**Abcf3 (ATP-binding cassette sub-family F member 3) in Mus musculus**

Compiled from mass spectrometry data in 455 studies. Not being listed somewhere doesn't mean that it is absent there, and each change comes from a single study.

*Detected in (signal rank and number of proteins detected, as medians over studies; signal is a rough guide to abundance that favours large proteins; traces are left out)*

* cortical astrocytes — rank 590 of 6500 (1 study)
* mini-oocytes — rank 620 of 6000 (1 study)
* NSC-34 cells — rank 680 of 6300 (1 study)
* N9 microglia — rank 690 of 6300 (1 study)
* glomeruli — rank 880 of 9700 (1 study)
* full-grown oocytes — rank 610 of 3200 (2 studies, 480 to 740)
* germinal vesicle oocytes — rank 760 of 3800 (2 studies, 570 to 960)
* MIN6 cells — rank 980 of 5600 (2 studies, 65 to 1900)
* MII oocytes — rank 980 of 5200 (3 studies, 600 to 1100)
* late 1-cell embryo — rank 1000 of 5200 (2 studies, 930 to 1100)
* spermatocytes — rank 1200 of 7000 (1 study)
* B16 cells — rank 1100 of 5600 (1 study)
* late 2-cell embryo — rank 1000 of 5200 (2 studies, 910 to 1200)
* activated CD4+ T cells — rank 990 of 4600 (2 studies, 790 to 1200)
* podocytes — rank 1300 of 7400 (1 study)
* Th17 cells — rank 1200 of 6000 (1 study)
* embryo head — rank 1300 of 7400 (1 study)
* round spermatids — rank 1300 of 6100 (2 studies, 1100 to 1500)
* spermatogonia — rank 1300 of 5900 (2 studies, 1100 to 1400)
* 4-cell embryo — rank 1000 of 3600 (2 studies, 820 to 1200)
* naive CD4+ T cells — rank 1100 of 4200 (2 studies, 1100 to 1200)
* 8-cell embryo — rank 1100 of 3900 (2 studies, 950 to 1300)
* 1-cell embryo — rank 830 of 2000 (2 studies, 690 to 970)
* pancreas — rank 1600 of 7000 (3 studies, 840 to 1700)
* oocytes — rank 870 of 2000 (8 studies, middle half 600 to 930)
* testis — rank 1500 of 5500 (8 studies, middle half 1200 to 2500)
* MH22a cells — rank 1600 of 6300 (1 study)
* iKras PDAC cells — rank 1500 of 5100 (1 study)
* 2-cell embryo — rank 910 of 1800 (2 studies, 800 to 1000)
* embryo — rank 1600 of 5400 (2 studies, 910 to 2300)
* spinal cord stem cell cultures — rank 1600 of 4900 (1 study)
* activated B cells — rank 2000 of 7800 (2 studies, 1700 to 2300)
* Th2 cells — rank 1900 of 7200 (2 studies, 1900 to 2000)
* heart left ventricle — rank 1700 of 5000 (3 studies, 1300 to 2400)
* activated splenocytes — rank 1700 of 5000 (1 study)
* diaphragm — rank 1900 of 6100 (1 study)
* lymph node T cells — rank 2000 of 7000 (1 study)
* B16-F10 cells — rank 2100 of 7400 (1 study)
* gastric epithelial cells — rank 1600 of 4400 (1 study)
* spinal cord neural stem cells — rank 1800 of 5400 (1 study)
* morula — rank 1700 of 4300 (2 studies, 1400 to 1900)
* midbrain — rank 1800 of 5100 (1 study)
* pancreatic islets — rank 2200 of 7200 (4 studies, 2000 to 2800)
* somites — rank 2200 of 7500 (1 study)
* Pfa1 cells — rank 1600 of 4100 (1 study)
* immortalized macrophages — rank 1800 of 4900 (1 study)
* posterior presomitic mesoderm — rank 2200 of 7400 (1 study)
* lens — rank 1500 of 3200 (1 study)
* muscle stem cells — rank 2200 of 6900 (1 study)
* colon epithelium (Mus musculus with Citrobacter rodentium) — rank 2100 of 6300 (1 study)
* anterior presomitic mesoderm — rank 2300 of 7500 (1 study)
* thalamus — rank 2500 of 8800 (1 study)
* hepatocytes — rank 2200 of 6600 (3 studies, 2000 to 4600)
* CLU177 cells — rank 1700 of 4100 (1 study)
* skeletal muscle — rank 1600 of 3700 (7 studies, 1400 to 3800)
* B cells — rank 2200 of 6800 (2 studies, 1600 to 2900)
* LM3 cells — rank 2100 of 5800 (1 study)
* Pfa1 embryonic fibroblasts — rank 1200 of 1900 (1 study)
* metaphase II oocytes — rank 1100 of 1600 (1 study)
* ML-1 cells — rank 2300 of 7000 (1 study)
* blastocyst — rank 1900 of 4400 (3 studies, 1700 to 2000)
* primary myoblasts — rank 2200 of 6000 (1 study)
* nucleus pulposus — rank 1900 of 4300 (1 study)
* LLC cells — rank 2100 of 5500 (1 study)
* spleen B cells — rank 2200 of 5900 (2 studies, 2000 to 2400)
* bone marrow inflammatory monocytes — rank 2400 of 6700 (1 study)
* C2C12 cells — rank 2300 of 6100 (2 studies, 2200 to 2400)
* cancer-associated fibroblasts — rank 2200 of 5500 (1 study)
* cortical neurons (Mus musculus with West Nile virus) — rank 2000 of 4800 (1 study)
* head — rank 2200 of 5800 (1 study)
* neocortex — rank 2100 of 5100 (1 study)
* muscle satellite cells — rank 1500 of 2700 (1 study)
* fibroblasts — rank 2400 of 6400 (2 studies, 2200 to 2600)
* colon epithelial cells — rank 2500 of 6800 (3 studies, 1400 to 2800)
* cytotoxic T cells — rank 2400 of 6600 (5 studies, 2000 to 2800)
* tenocytes — rank 2400 of 6200 (1 study)
* blood progenitor cells — rank 2800 of 8300 (1 study)
* neural stem cells — rank 2500 of 6500 (2 studies, 2300 to 2600)
* pancreatic cancer cells — rank 2600 of 7100 (1 study)
* forebrain — rank 2700 of 7600 (1 study)
* IMG microglial cells — rank 2700 of 7700 (2 studies, 2500 to 2900)
* CD8+ T cells — rank 2500 of 6700 (12 studies, middle half 2200 to 2900)
* quadriceps muscle — rank 2000 of 4200 (2 studies, 1800 to 2200)
* gonadal adipose tissue — rank 2500 of 6400 (1 study)
* pancreatic cancer organoids — rank 2200 of 5100 (1 study)
* NCU10K cells — rank 1900 of 3600 (1 study)
* NIH-3T3 cells — rank 2200 of 4900 (7 studies, 55 to 2600)
* bEnd.3 cells — rank 2300 of 5300 (2 studies, 2200 to 2400)
* nucleus accumbens — rank 2300 of 5400 (1 study)
* E0771 cells — rank 2500 of 6000 (1 study)
* bone marrow — rank 2800 of 7600 (2 studies, 2300 to 3200)
* mIMCD3 cells — rank 2400 of 5400 (1 study)
* striatum — rank 2700 of 7200 (4 studies, 1900 to 4000)
* calvarial osteoblasts — rank 2200 of 4800 (1 study)
* submandibular gland — rank 2000 of 3900 (1 study)
* liver — rank 2400 of 5300 (65 studies, middle half 2000 to 2900)
* embryonic fibroblasts — rank 2600 of 6400 (18 studies, middle half 2000 to 2800)
* hematopoietic progenitor cells — rank 2600 of 6600 (1 study)
* cardiomyocytes — rank 2500 of 5800 (2 studies, 2300 to 2700)
* immortalized bone marrow-derived macrophages — rank 2300 of 4800 (4 studies, 1800 to 3000)
* oocytes and preimplantation embryos — rank 1700 of 2600 (1 study)
* GT1-7 cells — rank 2000 of 3700 (1 study)
* pluripotent stem cells — rank 2800 of 7000 (1 study)
* MPC3 cells — rank 1700 of 2500 (1 study)
* cultured hippocampal neurons — rank 2200 of 4400 (1 study)
* CD4+ T cells — rank 2900 of 7100 (7 studies, 2000 to 3400)
* tibialis anterior muscle — rank 1900 of 3000 (1 study)
* jejunum — rank 3000 of 7600 (2 studies, 2800 to 3200)
* Ba/F3 cells — rank 2500 of 5300 (2 studies, 1800 to 3200)
* AML cells — rank 2600 of 5600 (1 study)
* Paneth cells (Mus musculus with Salmonella enterica) — rank 2300 of 4600 (1 study)
* paw skin — rank 2900 of 6900 (2 studies, 2600 to 3200)
* alveolar macrophages — rank 2200 of 4000 (1 study)
* kidney glomerulus — rank 3300 of 8800 (1 study)
* BV-2 cells — rank 2800 of 6200 (3 studies, 2700 to 2800)
* inhibitory forebrain neurons — rank 2200 of 3800 (1 study)
* Paneth cells — rank 2400 of 4600 (1 study)
* induced regulatory T cells — rank 2200 of 3800 (1 study)
* soleus muscle — rank 2500 of 4900 (4 studies, 2200 to 2800)
* pre-B cells — rank 2000 of 3100 (1 study)
* T cells — rank 2800 of 6100 (3 studies, 2500 to 3800)
* liver sinusoidal endothelial cells — rank 2900 of 6500 (1 study)
* sperm — rank 2300 of 4200 (1 study)
* embryonic stem cells — rank 2600 of 5300 (20 studies, middle half 2200 to 2900)
* hippocampal neurons — rank 3100 of 7300 (2 studies, 2800 to 3300)
* ileum — rank 2800 of 6100 (1 study)
* skin fibroblasts — rank 2600 of 5400 (1 study)
* kidney tubules — rank 2800 of 6100 (2 studies, 2700 to 2900)
* spleen — rank 3000 of 7000 (10 studies, middle half 2600 to 3400)
* sublingual gland — rank 2300 of 3900 (1 study)
* mammary xenograft tumor (Homo sapiens with Mus musculus) — rank 3300 of 8100 (1 study)
* Hoxb8-derived macrophages — rank 2600 of 5100 (2 studies, 2500 to 2800)
* Hepa 1-6 cells — rank 3200 of 7800 (1 study)
* brain — rank 2900 of 6000 (28 studies, middle half 2300 to 3300)
* retina — rank 2900 of 6100 (5 studies, 2200 to 4900)
* cardiac outflow tract — rank 2900 of 6200 (1 study)
* MutuDC cells — rank 3000 of 6400 (1 study)
* natural killer cells — rank 2500 of 4600 (2 studies)
* heart — rank 2600 of 4700 (16 studies, middle half 2300 to 2900)
* right ventricle — rank 2600 of 4900 (3 studies, 2600 to 2900)
* hypothalamus — rank 3100 of 6700 (4 studies, 2700 to 3700)
* intestinal organoids — rank 2800 of 5300 (2 studies, 2700 to 2900)
* Neuro-2a cells — rank 3200 of 7200 (2 studies, 1400 to 5000)
* intestinal epithelial cells — rank 3200 of 7300 (1 study)
* kidney — rank 3000 of 6300 (14 studies, middle half 2800 to 3400)
* epididymal white adipose tissue — rank 3000 of 6200 (3 studies, 2400 to 3700)
* left atrium — rank 2800 of 5300 (2 studies, 2700 to 2800)
* right atrium — rank 2800 of 5500 (2 studies, 2800 to 2900)
* embryonic cerebral cortex — rank 3000 of 6200 (2 studies, 2700 to 3300)
* liver endothelial cells — rank 2500 of 4100 (1 study)
* stomach — rank 3400 of 7700 (3 studies, 3100 to 3800)
* forebrain excitatory neurons — rank 2600 of 4700 (1 study)
* lung fibroblasts — rank 3200 of 7100 (1 study)
* MEF cells — rank 2800 of 5100 (1 study)
* neuroblastoma tumor — rank 3500 of 8200 (2 studies, 2900 to 4100)
* left ventricle — rank 2700 of 4900 (4 studies, 2600 to 3300)
* distal colon — rank 3000 of 6000 (1 study)
* cultured microglia — rank 3300 of 7000 (1 study)
* naive CD8+ T cells — rank 2700 of 4700 (2 studies, 2200 to 3200)
* macrophages — rank 2900 of 5500 (2 studies, 2700 to 3100)
* BMA3.1A7 cells — rank 2900 of 5500 (1 study)
* lung tumor — rank 2900 of 5500 (1 study)
* hippocampus — rank 2900 of 5400 (18 studies, middle half 2300 to 3400)
* cerebellum — rank 3100 of 6300 (6 studies, 2000 to 3700)
* muscle — rank 2300 of 3500 (2 studies, 2300 to 2400)
* subcutaneous adipose tissue — rank 3700 of 8700 (1 study)
* proximal colon — rank 3000 of 5900 (1 study)
* small cell lung cancer cells — rank 3000 of 5700 (1 study)
* pericytes — rank 2800 of 5000 (1 study)
* pancreatic epithelial cells — rank 2900 of 5400 (1 study)
* colon — rank 3500 of 7500 (5 studies, 2100 to 4900)
* brain endothelial cells — rank 3500 of 7200 (1 study)
* ovary — rank 3400 of 6900 (2 studies, 3200 to 3500)
* cerebral cortex — rank 3400 of 6900 (6 studies, 2500 to 4400)
* visceral adipose tissue — rank 3800 of 8700 (1 study)
* retinal progenitor cells — rank 2800 of 4700 (1 study)
* dorsal root ganglion — rank 3600 of 7900 (3 studies, 2800 to 3700)
* colon (Mus musculus with Citrobacter rodentium) — rank 2800 of 4700 (1 study)
* marginal zone B cells — rank 2900 of 4900 (1 study)
* splenic marginal zone B cells — rank 2900 of 4900 (1 study)
* reprogrammed hepatocytes — rank 2600 of 3800 (1 study)
* γδT17 cells — rank 3200 of 6100 (1 study)
* spinal cord macrophages — rank 3800 of 8400 (1 study)
* glomerulus — rank 3400 of 6300 (3 studies, 2900 to 5400)
* pelvis — rank 3300 of 6100 (1 study)
* prefrontal cortex — rank 3200 of 5600 (4 studies, 3100 to 4100)
* preCFU-E bone marrow progenitors — rank 2800 of 4400 (1 study)
* lung adenocarcinoma cells — rank 3200 of 5500 (1 study)
* lung — rank 3500 of 6800 (10 studies, middle half 3400 to 4100)
* bone marrow-derived macrophages — rank 3400 of 6300 (6 studies, 1800 to 3600)
* cortical neurons — rank 3300 of 5800 (6 studies, 2100 to 3800)
* bone marrow pro/pre-B cells — rank 2800 of 4200 (1 study)
* sciatic nerve — rank 3700 of 7100 (2 studies, 3200 to 4100)
* preosteoclasts — rank 3300 of 5600 (1 study)
* large intestine — rank 3700 of 7300 (1 study)
* thymus — rank 3900 of 7900 (2 studies, 3200 to 4600)
* bone marrow neutrophils — rank 2900 of 4200 (1 study)
* gastruloids — rank 3100 of 5000 (1 study)
* primary neurons — rank 4300 of 9200 (1 study)
* forearm bone — rank 3600 of 6400 (1 study)
* small intestine — rank 3800 of 6900 (1 study)
* peritoneal macrophages — rank 3800 of 6800 (1 study)
* brown adipose tissue — rank 3600 of 6000 (5 studies, 2200 to 4200)
* splenic red pulp macrophages — rank 3700 of 6400 (1 study)
* RAW264.7 cells — rank 3500 of 5700 (2 studies, 3400 to 3600)
* gonadal white adipocytes — rank 4000 of 7600 (1 study)
* femur — rank 3700 of 6200 (1 study)
* neural retina — rank 3700 of 6200 (2 studies, 3500 to 3900)
* J774A.1 cells — rank 3600 of 5900 (1 study)
* intestine — rank 4100 of 7600 (3 studies, 2300 to 4900)
* microglia — rank 3900 of 6700 (6 studies, 1300 to 5400)
* subcutaneous white adipose tissue — rank 3700 of 6100 (3 studies, 2800 to 4000)
* CGR8 cells — rank 3700 of 6000 (1 study)
* thoracic aorta — rank 4300 of 7900 (1 study)
* blood myeloid cells — rank 3800 of 6000 (1 study)
* C2C12 myotubes — rank 3600 of 5400 (2 studies, 2400 to 4800)
* adipose tissue — rank 4000 of 6500 (1 study)
* astrocytes — rank 4400 of 6800 (2 studies, 4000 to 4700)
* hepatoma cells — rank 5700 of 8600 (1 study)

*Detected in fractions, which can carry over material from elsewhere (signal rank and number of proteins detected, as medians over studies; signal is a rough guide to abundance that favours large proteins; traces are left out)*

* prefrontal cortex, synaptic membranes — rank 520 of 3100 (1 study)
* hippocampus, synaptic membranes — rank 620 of 2900 (1 study)
* striatum, synaptic membranes — rank 630 of 3000 (1 study)
* gastrocnemius muscle, soluble fraction — rank 880 of 4300 (1 study)
* heart left ventricle, soluble fraction — rank 1100 of 3800 (1 study)
* bone marrow, cytoplasm — rank 2000 of 7300 (1 study)
* cerebral cortex, synaptoneurosomes — rank 2300 of 8600 (1 study)
* C2C12 cells, cytoplasm — rank 2000 of 6900 (1 study)

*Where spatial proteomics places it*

* cytoplasm — liver

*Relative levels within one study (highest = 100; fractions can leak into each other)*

* BV-2 cells 100, cultured microglia 62, microglia 27
* skeletal muscle 100, liver 96, brain 90, bone marrow 88, down to large intestine 49
* paw skin 100, dorsal root ganglion 84, dorsal spinal cord 53, sciatic nerve 43
* fractions of neural stem cells: nucleus 100, whole 45, cytosol 40

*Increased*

* LPS + IL-4 stimulation vs naive [primary B cells from mouse lymph nodes, activated in culture]: 2× (n=3)
* activated vs naive [primary B cells from mouse lymph nodes]: 2.2× (n=3)
* LPS and IL-4 (24 h) vs naive [CD19+ B cells sorted from lymph nodes of adult C57BL/6 mice]: 1.6× (n=3)
* day 3 vs day 0 of reprogramming, CYLD-deficient [mouse embryonic fibroblasts and early iPSC colonies during reprogramming with Yamanaka factors]: 1.6× (n=3)
* 48 h vs 0 h [mouse embryonic stem cell-derived gastruloids]: 1.6× (n=3)
* ethanol vs untreated, in wild-type cells [mouse kidney medullary (KM) cells]: 2.5× (n=3)
* ethanol vs untreated, in Bbs4 knockout cells [mouse kidney medullary (KM) cells]: 3.4× (n=3)
* p62 T352A knock-in vs p62 wild type, both with hepatocyte Atg7 knockout [cytoplasmic fraction of livers from 3-month-old C57BL/6 mice]: 1.6×
* 32 °C vs 37 °C, both in 350 mOsm/l medium [quiescent primary lung fibroblasts from mice, grown to confluence in culture]: 1.5× (n=2)
* IgE, IL-4 and IL-33 vs untreated [cultured primary mouse mast cells]: 1.6× (n=4)
* 24 h activation with anti-CD3/CD28 vs resting, young mice [naive CD4+ T cells purified from spleens of mice]: 2.7× (n=3)
* postnatal day 5 vs day 2 [oocytes isolated from mouse ovaries]: 2.7× (n=6)
* p300/CBP double knockout (day 5) vs wild type [tibialis anterior skeletal muscle of adult mice]: 1.4× (n=3)
* Stat3 S727 mutant vs wild type [in vitro differentiated Th17 T cells from mouse]: 2.1× (n=4)

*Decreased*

* blastocyst vs full-grown oocyte [blastocysts from C57BL/6J female x PWK/PhJ male mice, cultured in vitro from 8-cell embryos vs full-grown oocytes of C57BL/6J female mice]: 5.2× (n=2)
* sorafenib vs DMSO [C2C12 mouse myotubes]: 3.1× (n=3)
* COX10 knockout vs wild type [gastrocnemius muscle of adult male mice]: 1.6× (n=3)
* Kras G12D induction (doxycycline 24 h) vs uninduced [RNA-crosslinked protein interface fraction (OOPS) of mouse iKras pancreatic ductal adenocarcinoma cells]: 1.7× (n=6)
* hepatocyte-specific Atg7 knockout vs control [cytoplasmic fraction of livers from 3-month-old C57BL/6 mice]: 1.6×
* LPS (100 ng/ml, 24 h) vs untrained [macrophages differentiated in culture from mouse Hoxb8 progenitors with M-CSF]: 1.7× (n=4)
* poly(I:C) (10 µg/ml, 24 h) vs untrained [macrophages differentiated in culture from mouse Hoxb8 progenitors with M-CSF]: 1.6× (n=4)
* Ndufs4 knockout vs non-targeting control [allograft tumors of mouse melanoma cells grown in C57BL/6 mice]: 1.4× (n=4)
* valinomycin vs vehicle [mouse NIH-3T3 fibroblasts]: 2× (n=3)
* postnatal day 15 vs day 10 [oocytes isolated from mouse ovaries]: 1.8× (n=6)
* zygotene vs leptotene spermatocytes [sorted male germ cells from mouse testis]: 1.9× (n=3)

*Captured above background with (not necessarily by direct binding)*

* astrocyte TurboID pull-down vs tdTomato control pull-down, both LPS-injected [streptavidin pull-downs of biotinylated proteins from cortex of adult mice with astrocyte-specific AAV expression]: 3.9× (n=3)

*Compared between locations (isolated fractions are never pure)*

* cerebellum vs hippocampus, males [Mus musculus synaptic membranes]: 2.6× lower (n=4)
* dorsal spinal cord vs dorsal root ganglia [Mus musculus]: 1.5× lower (n=6)
* kidney vs liver, ZT7 [Mus musculus nuclear extract]: 2.8× lower (n=3)
* liver vs brain [Mus musculus]: 1.4× higher (n=2)
* lung vs liver, ZT7 [Mus musculus nuclear extract]: 2.3× lower (n=3)
* lung vs liver, ZT10 [Mus musculus nuclear extract]: 2.4× lower (n=3)
* nucleus vs whole cell input [mouse neural stem cells]: 2.1× higher (n=4)
* nucleus vs cytosol [mouse neural stem cells]: 2.4× higher (n=4)
* pDC vs cDC1 [Mus musculus]: 1.6× higher (n=4)

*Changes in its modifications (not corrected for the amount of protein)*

* S115 phosphorylation (Q8K268): JAK2 V617F vs wild-type JAK2, both untreated [mouse Ba/F3 pro-B cells expressing JAK2]: 2.4× lower (n=4)
* S115 phosphorylation (Q8K268): EPO vs untreated, wild-type JAK2 [mouse Ba/F3 pro-B cells expressing JAK2]: 2.4× higher (n=4)
* S543 phosphorylation (Q8K268): HBSS starvation (1 h) vs fed DMEM, in ULK1-re-expressing cells [ULK1/ULK2 double knockout mouse embryonic fibroblasts]: 1.5× higher (n=5)
* S83 phosphorylation (Q8K268): quizartinib (24 h) vs untreated [mouse Ba/F3 cells expressing FLT3-ITD with the insertion in the juxtamembrane domain]: 2.2× higher (n=4)
* S83 phosphorylation (Q8K268): etoposide (0.5 µM, 4 h) vs untreated [mouse embryonic stem cells grown in SILAC medium]: 4.2× higher (n=2)